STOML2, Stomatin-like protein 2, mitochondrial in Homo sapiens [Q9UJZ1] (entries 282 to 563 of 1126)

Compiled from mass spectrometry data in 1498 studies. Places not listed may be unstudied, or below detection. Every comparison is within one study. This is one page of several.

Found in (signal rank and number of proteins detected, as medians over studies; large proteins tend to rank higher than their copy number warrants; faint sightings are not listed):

  SK-N-SH cells (Homo sapiens with Severe acute respiratory syndrome coronavirus 2); rank 680 of 4600 (1 study)
  UT-7 cells; rank 770 of 5900 (1 study)
  T cells; rank 580 of 3300 (6 studies, 540 to 1000)
  iPSC-derived cardioids; rank 680 of 4600 (1 study)
  transplanted colon organoids; rank 700 of 4700 (1 study)
  Kasumi-1 cells; rank 680 of 4500 (3 studies, 360 to 1600)
  SF188 cells; rank 540 of 2800 (1 study)
  UPMM3 cells; rank 580 of 3200 (1 study)
  brain microvascular endothelial cells; rank 710 of 4900 (5 studies, 460 to 1000)
  MSTO-211H spheroids; rank 200 of 360 (1 study)
  KG-1 cells; rank 800 of 6000 (1 study)
  tumor; rank 810 of 6200 (1 study)
  H1688 cells; rank 480 of 2200 (1 study)
  EGI-1 cells; rank 780 of 5800 (1 study)
  DLD-1 cells; rank 670 of 4200 (8 studies, middle half 620 to 820)
  MV4-11 cells; rank 820 of 6300 (6 studies, 440 to 1200)
  CD34+ hematopoietic stem/progenitor cells; rank 870 of 7000 (1 study)
  LUHMES cells; rank 710 of 4700 (2 studies, 470 to 960)
  left ventricle; rank 740 of 5000 (5 studies, 560 to 840)
  NCM460 cells; rank 380 of 1300 (1 study)
  MD55A3 cells; rank 920 of 7700 (1 study)
  trophoblast stem cells; rank 760 of 5200 (2 studies, 590 to 920)
  H4 neuroglioma cells; rank 620 of 3500 (1 study)
  endothelial colony forming cells; rank 960 of 8300 (1 study)
  kidney; rank 570 of 3000 (9 studies, middle half 460 to 670)
  iPSC-derived astrocytes; rank 870 of 6800 (4 studies, 520 to 1100)
  LNCaP AI cells; rank 870 of 6700 (1 study)
  CaOV3 cells; rank 750 of 5000 (1 study)
  iPSC-derived cardiomyocytes; rank 720 of 4600 (8 studies, middle half 610 to 750)
  BLM cells; rank 930 of 7700 (1 study)
  MCF7 and T47D cells; rank 920 of 7400 (1 study)
  hepatocytes; rank 630 of 3500 (7 studies, 590 to 860)
  SGBS preadipocytes; rank 540 of 2600 (1 study)
  HBEC3-KT cells; rank 720 of 4600 (1 study)
  293T cells; rank 780 of 5400 (2 studies, 560 to 1000)
  HFE145 cells; rank 520 of 2400 (1 study)
  HCC827 cells; rank 720 of 4500 (2 studies, 400 to 1000)
  kidney cortex; rank 730 of 4600 (2 studies, 520 to 940)
  HT-1080 cells; rank 760 of 5000 (5 studies, 450 to 1200)
  OE33 cells; rank 730 of 4600 (2 studies, 130 to 1300)
  SW620 cells; rank 770 of 5000 (6 studies, 150 to 900)
  OKF6/TERT1 cells; rank 700 of 4100 (1 study)
  H1944 cells; rank 560 of 2700 (1 study)
  Mono-Mac-6 cells; rank 840 of 6000 (1 study)
  pheochromocytoma cells; rank 660 of 3600 (1 study)
  MCF10A cells; rank 640 of 3400 (11 studies, middle half 500 to 860)
  stem cell-derived cerebral organoids; rank 810 of 5600 (1 study)
  SCC-25 cells; rank 620 of 3300 (1 study)
  HCA2 fibroblasts; rank 480 of 2000 (1 study)
  HFE cells; rank 450 of 1700 (1 study)
  renal proximal tubular epithelial cells; rank 950 of 7500 (1 study)
  2102Ep cells; rank 620 of 3200 (1 study)
  cerebral organoids; rank 810 of 5400 (9 studies, middle half 530 to 960)
  TT cells; rank 1000 of 8100 (1 study)
  iPSC-derived neural stem cells (Homo sapiens with Dengue virus); rank 430 of 1500 (1 study)
  Patu-T cells; rank 580 of 2800 (1 study)
  BeWo b30 cells; rank 700 of 4000 (1 study)
  iPSC-derived podocytes; rank 650 of 3400 (1 study)
  A549 cells (Homo sapiens with Severe acute respiratory syndrome coronavirus 2); rank 710 of 4100 (4 studies, 630 to 1200)
  Merkel cell carcinoma xenograft tumor (Homo sapiens with Mus musculus); rank 1200 of 11000 (1 study)
  right ventricle myocardium; rank 570 of 2600 (1 study)
  KG-1a cells; rank 860 of 6000 (1 study)
  teratoma; rank 650 of 3400 (1 study)
  primary hepatocytes; rank 780 of 4900 (3 studies, 560 to 970)
  SaOS-2 cells; rank 820 of 5400 (2 studies, 490 to 1100)
  mesenchymal stem cells; rank 770 of 4800 (4 studies, 370 to 1500)
  1BR3-hTERT cells; rank 960 of 7400 (1 study)
  MFM223 and MDA-MB-231 cells; rank 940 of 6900 (1 study)
  AML blasts; rank 860 of 5800 (2 studies, 790 to 920)
  left ventricle myocardium; rank 590 of 2700 (2 studies, 520 to 660)
  SK-N-BE(2) cells; rank 930 of 6600 (2 studies, 710 to 1100)
  microglia; rank 980 of 7200 (1 study)
  BT40 cells; rank 780 of 4600 (1 study)
  low-grade serous ovarian cancer cells; rank 670 of 3400 (1 study)
  adipocytes; rank 700 of 3700 (2 studies, 400 to 1000)
  intestinal organoid monolayers (Homo sapiens with microbial community); rank 910 of 6300 (1 study)
  786-O cells; rank 460 of 1600 (1 study)
  MM6 cells; rank 890 of 5900 (1 study)
  UPMD2 cells; rank 650 of 3200 (1 study)
  Caco-2 cells; rank 770 of 4500 (7 studies, 420 to 2600)
  JHOC-5 cells; rank 950 of 6900 (2 studies, 690 to 1200)
  WM-266-4 cells; rank 570 of 2500 (1 study)
  endometrium; rank 730 of 4000 (1 study)
  SK-N-BE(2) cells (Homo sapiens with Human alphaherpesvirus 3); rank 870 of 5600 (1 study)
  alveolar type 2 epithelial cells; rank 590 of 2600 (1 study)
  telencephalic organoids; rank 890 of 5900 (1 study)
  adrenal medulla; rank 570 of 2400 (1 study)
  HAP1 cells; rank 980 of 7000 (12 studies, middle half 670 to 1500)
  A549-ACE2 cells; rank 880 of 5700 (3 studies, 570 to 940)
  bone marrow mesenchymal stem cells; rank 740 of 4000 (3 studies, 660 to 1200)
  HCC1937 cells; rank 750 of 4100 (1 study)
  BEAS-2B cells; rank 590 of 2500 (3 studies, 550 to 1200)
  keratinocytes; rank 750 of 4100 (6 studies, 620 to 1600)
  neuroblastoma cells; rank 610 of 2700 (2 studies, 370 to 850)
  iPSC-derived dopaminergic neurons; rank 1100 of 8800 (1 study)
  internal thoracic artery endothelial cells; rank 640 of 3000 (1 study)
  liver spheroids; rank 720 of 3700 (2 studies, 330 to 1100)
  bone marrow mesenchymal stromal cells; rank 820 of 4800 (2 studies, 720 to 930)
  renal proximal tubular epithelial cells (Homo sapiens with BK polyomavirus); rank 1000 of 7500 (1 study)
  chorionic villi; rank 400 of 1100 (2 studies, 270 to 530)
  colon mucosa; rank 730 of 3700 (4 studies, 610 to 850)
  293T cells (Homo sapiens with Severe acute respiratory syndrome coronavirus 2); rank 1000 of 7600 (1 study)
  mesangial cells; rank 990 of 6800 (1 study)
  intracellular in epithelial cells (Pseudomonas aeruginosa with Homo sapiens); rank 780 of 4200 (1 study)
  CD4+ T cells; rank 870 of 5200 (4 studies, 490 to 1200)
  22Rv1 cells; rank 860 of 5100 (9 studies, middle half 740 to 1100)
  A549-hACE2 cells (Homo sapiens with Severe acute respiratory syndrome coronavirus 2); rank 990 of 6700 (1 study)
  OCI-AML5 cells; rank 930 of 5900 (1 study)
  A549-hACE2 cells; rank 990 of 6700 (1 study)
  astrocytes; rank 770 of 4000 (3 studies, 480 to 890)
  Mast97 cells; rank 1100 of 8700 (1 study)
  RMG-1 cells; rank 610 of 2500 (1 study)
  SK-N-BE(2)-C cells; rank 840 of 4700 (1 study)
  K562 cells; rank 940 of 5900 (24 studies, middle half 470 to 1300)
  K029A cells; rank 1000 of 6600 (1 study)
  MAST109 cells; rank 1100 of 8700 (1 study)
  RS4;11 cells; rank 940 of 5800 (1 study)
  Expi293F cells; rank 720 of 3400 (1 study)
  hepatic progenitor cells; rank 720 of 3400 (1 study)
  colon; rank 810 of 4300 (9 studies, middle half 690 to 980)
  LPS141 cells; rank 1000 of 6600 (1 study)
  prefrontal cortex; rank 870 of 4900 (2 studies, 840 to 900)
  olfactory neuroepithelial cells; rank 670 of 2900 (1 study)
  right atrium; rank 900 of 5200 (2 studies, 880 to 920)
  HUVEC; rank 970 of 6000 (7 studies, 360 to 1500)
  gastric tumor tissue; rank 480 of 1500 (1 study)
  iPSC-derived endothelial cells; rank 1000 of 6700 (1 study)
  left atrium; rank 910 of 5300 (1 study)
  PL-21 cells; rank 950 of 5700 (1 study)
  143B cells; rank 840 of 4500 (1 study)
  A549-ACE2 cells (Homo sapiens with Severe acute respiratory syndrome coronavirus 2); rank 950 of 5700 (3 studies, 560 to 1000)
  OCI-AML3 cells; rank 830 of 4300 (3 studies, 730 to 1100)
  bone marrow plasma cells; rank 880 of 4900 (2 studies, 510 to 1300)
  EOL-1 cells; rank 960 of 5900 (1 study)
  brown adipocytes; rank 700 of 3100 (1 study)
  SKM-1 cells; rank 980 of 6000 (1 study)
  vertebra; rank 960 of 5700 (1 study)
  WM239A cells; rank 1100 of 7200 (1 study)
  adipose-derived stem cells; rank 710 of 3100 (1 study)
  Ishikawa cells; rank 930 of 5400 (2 studies, 820 to 1000)
  glioblastoma cells; rank 900 of 5000 (6 studies, 470 to 2800)
  SET-2 cells; rank 980 of 5900 (1 study)
  stem cell-derived islets; rank 880 of 4700 (1 study)
  cortical organoids; rank 890 of 4800 (5 studies, 280 to 1200)
  NCI-H1975 cells; rank 950 of 5500 (2 studies, 840 to 1100)
  ML-2 cells; rank 980 of 5800 (1 study)
  KCNR cells; rank 1200 of 8700 (1 study)
  GP2d cells; rank 1000 of 6200 (1 study)
  MDA-MB-231 cells; rank 840 of 4200 (39 studies, middle half 650 to 960)
  head and neck squamous cell carcinoma tumor; rank 1200 of 9200 (1 study)
  colon organoids; rank 760 of 3300 (3 studies, 550 to 1100)
  LM3 cells; rank 950 of 5300 (1 study)
  pancreatic β-like cell spheroids; rank 640 of 2400 (1 study)
  heart; rank 690 of 2800 (5 studies, 490 to 2200)
  KGN cells; rank 840 of 4100 (3 studies, 680 to 1100)
  differentiated neurons; rank 750 of 3200 (1 study)
  small airway; rank 680 of 2600 (1 study)
  heart left ventricle; rank 740 of 3100 (5 studies, 440 to 1300)
  A549-ACE2 cells (Homo sapiens with Severe acute respiratory syndrome-related coronavirus); rank 1000 of 5700 (1 study)
  MDA-MB-415 cells; rank 840 of 4000 (1 study)
  EA.hy926 cells; rank 1200 of 7900 (2 studies, 1000 to 1300)
  SNU-C5 cells (Homo sapiens with Escherichia coli); rank 1300 of 9100 (1 study)
  SK-MEL-147 cells; rank 1200 of 8000 (1 study)
  neural progenitor cells; rank 1000 of 5700 (5 studies, 450 to 1200)
  imBMEP-A cells; rank 790 of 3500 (1 study)
  placenta barrier model; rank 1100 of 7000 (1 study)
  tumor-associated macrophages; rank 920 of 4700 (2 studies, 370 to 1500)
  THP-1 cells (Homo sapiens with Semliki Forest virus); rank 950 of 4900 (1 study)
  endothelial cells; rank 890 of 4300 (1 study)
  CD34+ bone marrow cells; rank 870 of 4100 (1 study)
  HFF-1 cells; rank 930 of 4700 (4 studies, 640 to 1300)
  OMM2.3 cells; rank 780 of 3300 (1 study)
  LX-2 cells; rank 1200 of 7300 (2 studies, 940 to 1400)
  HT-29 cells; rank 1200 of 7100 (6 studies, 490 to 2100)
  bone marrow reticulocytes; rank 570 of 1700 (1 study)
  Hs 766T cells; rank 670 of 2400 (2 studies, 490 to 850)
  U937 cells; rank 1000 of 5400 (6 studies, 640 to 1900)
  Panc 10.05 cells; rank 1000 of 5500 (1 study)
  Caki-1 cells; rank 640 of 2200 (3 studies, 430 to 1500)
  air-liquid interface bronchial epithelial cultures (Homo sapiens with Rhinovirus C); rank 600 of 1900 (1 study)
  iPSC-derived neural stem cells (Homo sapiens with Zika virus); rank 530 of 1500 (1 study)
  hepatocyte spheroids; rank 780 of 3200 (3 studies, 500 to 890)
  limbal epithelial stem cells; rank 880 of 4100 (1 study)
  cortical neurons; rank 640 of 2200 (1 study)
  tonsil; rank 970 of 5000 (1 study)
  MCF7-TR cells; rank 490 of 1300 (1 study)
  MCF-7 cells; rank 900 of 4200 (34 studies, middle half 620 to 1100)
  AMO-1 cells; rank 870 of 3900 (2 studies, 490 to 1200)
  honeycomb cyst airway; rank 820 of 3500 (1 study)
  breast tumor; rank 840 of 3700 (8 studies, middle half 600 to 1100)
  kidney tubulointerstitium; rank 1100 of 6800 (1 study)
  skin dermal-epidermal junction; rank 420 of 920 (1 study)
  BxPC-3 cells; rank 800 of 3300 (3 studies, 690 to 820)
  HFF cells infected with parasites (Toxoplasma gondii with Homo sapiens); rank 880 of 4000 (1 study)
  ChiPS4 cells; rank 870 of 3900 (1 study)
  SW1710 cells; rank 700 of 2500 (1 study)
  bone marrow leukemic blasts; rank 650 of 2200 (1 study)
  skin fibroblasts; rank 890 of 4100 (9 studies, middle half 760 to 1400)
  aortic endothelial cells; rank 1100 of 6100 (2 studies, 730 to 1500)
  skin organoid epidermis; rank 1200 of 7100 (1 study)
  SNU-C5 cells; rank 1300 of 8000 (1 study)
  induced hepatocytes; rank 1100 of 5900 (1 study)
  esophagus; rank 820 of 3400 (5 studies, 600 to 1800)
  cancer-associated fibroblasts; rank 1200 of 6700 (2 studies, 770 to 1500)
  pancreatic ductal adenocarcinoma cells; rank 530 of 1400 (1 study)
  A-498 cells; rank 1000 of 5300 (2 studies, 910 to 1100)
  cardiac microtissue; rank 810 of 3300 (1 study)
  duodenum; rank 520 of 1300 (2 studies, 340 to 690)
  KBM-7 cells; rank 1200 of 7500 (1 study)
  AML cells; rank 1100 of 5800 (4 studies, 560 to 1400)
  LS174T cells; rank 980 of 4700 (2 studies, 850 to 1100)
  451Lu cells; rank 890 of 4000 (1 study)
  NCI-H1650 cells; rank 820 of 3300 (1 study)
  AGS cells; rank 1000 of 5300 (3 studies, 710 to 1600)
  UMRC-2 cells; rank 700 of 2400 (1 study)
  bronchoalveolar lavage fluid; rank 970 of 4600 (1 study)
  T47D cells; rank 930 of 4300 (8 studies, middle half 770 to 1100)
  interventricular septum; rank 1100 of 5400 (1 study)
  thyroid gland; rank 900 of 4000 (3 studies, 600 to 1600)
  VL-17A cells; rank 1100 of 6100 (1 study)
  kidney tubular epithelial cells; rank 1400 of 9200 (1 study)
  NCI-H838 cells; rank 810 of 3100 (1 study)
  HEK293T cells (Homo sapiens with Human immunodeficiency virus 1); rank 410 of 800 (1 study)
  cytotrophoblast progenitor cells; rank 780 of 2900 (1 study)
  H9 embryonic stem cells; rank 980 of 4600 (1 study)
  giant cell tumor of bone cells; rank 1200 of 7000 (1 study)
  dermal fibroblasts; rank 1100 of 5300 (10 studies, middle half 600 to 1300)
  AC16 cells (Homo sapiens with Severe acute respiratory syndrome coronavirus 2); rank 960 of 4400 (1 study)
  dermis; rank 730 of 2500 (2 studies, 660 to 790)
  liver; rank 990 of 4700 (21 studies, middle half 820 to 1100)
  sputum; rank 690 of 2200 (2 studies, 650 to 720)
  gingiva; rank 560 of 1400 (1 study)
  OMM2.5 cells; rank 860 of 3400 (1 study)
  C1R cells; rank 700 of 2200 (1 study)
  LN-229 cells; rank 790 of 2900 (1 study)
  iPSC-derived neural stem cells; rank 580 of 1500 (1 study)
  lung tumor; rank 1000 of 4700 (5 studies, 600 to 1700)
  entorhinal cortex; rank 1000 of 4800 (1 study)
  SK-HEP-1 cells; rank 900 of 3600 (1 study)
  PEER cells; rank 870 of 3400 (1 study)
  SUM159PT cells; rank 1100 of 5600 (6 studies, 250 to 4100)
  PC-3 cells; rank 1100 of 5800 (10 studies, middle half 850 to 1300)
  NALM-6 cells; rank 1400 of 8100 (1 study)
  D283 Med cells; rank 1500 of 9600 (1 study)
  BJ-5ta cells; rank 1200 of 6400 (1 study)
  midbrain organoids; rank 990 of 4400 (2 studies, 430 to 1600)
  OE19 cells; rank 860 of 3200 (1 study)
  dermal lymphatic endothelial cells; rank 1000 of 4600 (1 study)
  THP-1 cells; rank 1000 of 4400 (20 studies, middle half 660 to 1200)
  testis; rank 940 of 3900 (2 studies, 920 to 950)
  Huh-7 Lunet cells; rank 780 of 2700 (1 study)
  IMR-90 cells; rank 1300 of 7500 (1 study)
  SCaBER cells; rank 1100 of 5400 (1 study)
  RERF-LC-KJ cells; rank 870 of 3300 (1 study)
  colorectal tumor; rank 960 of 4000 (5 studies, 730 to 1100)
  nasal epithelium ALI culture (Homo sapiens with Severe acute respiratory syndrome coronavirus 2); rank 1000 of 4300 (1 study)
  HEL92.1.7 cells; rank 1200 of 5800 (1 study)
  epithelial cells; rank 820 of 2900 (1 study)
  chronic lymphocytic leukemia cells; rank 940 of 3800 (3 studies, 890 to 1400)
  cardiac organoids; rank 1100 of 5200 (2 studies, 670 to 1600)
  ovarian clear cell carcinoma cells; rank 1200 of 6100 (1 study)
  substantia nigra; rank 1100 of 4800 (3 studies, 1000 to 1800)
  low-density neutrophils; rank 890 of 3200 (1 study)
  skull; rank 1000 of 4200 (2 studies, 980 to 1000)
  umbilical vein endothelial cells; rank 1000 of 4100 (6 studies, 670 to 1600)
  iPSC-derived neuronal cells; rank 1400 of 7600 (1 study)
  pancreas; rank 940 of 3600 (6 studies, 730 to 1300)
  myotubes; rank 950 of 3700 (2 studies, 380 to 1500)
  HPDE cells; rank 790 of 2500 (1 study)
  hematopoietic stem cells; rank 930 of 3500 (1 study)
  OSU-CLL cells; rank 460 of 840 (1 study)
  SEM cells; rank 1400 of 8100 (1 study)
  synovial fibroblasts; rank 1000 of 4100 (2 studies, 670 to 1400)
  BJ fibroblasts; rank 790 of 2500 (1 study)
  soleus muscle; rank 1100 of 4700 (2 studies)
  craniopharyngioma; rank 960 of 3600 (1 study)
  nasal epithelium ALI culture; rank 1100 of 4300 (1 study)
  articular chondrocytes; rank 1400 of 7200 (1 study)
  cultured breast cell line; rank 1300 of 6900 (1 study)
  hTERT RPE-1 cells; rank 1400 of 7100 (3 studies, 910 to 1600)
  colon submucosa/wall; rank 890 of 3000 (1 study)
  brain; rank 1100 of 4700 (5 studies, 780 to 1300)